**csn-2 COP9 signalosome complex subunit 2 in Neurospora crassa [Q7SI58]**

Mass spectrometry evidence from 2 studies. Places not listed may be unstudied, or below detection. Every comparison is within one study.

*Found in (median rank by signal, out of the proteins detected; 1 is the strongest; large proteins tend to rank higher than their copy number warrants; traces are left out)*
conidia — rank 1900 of 3600 (1 study)
mycelium — rank 2200 of 3600 (1 study)
cultured cells — rank 2200 of 3600 (1 study)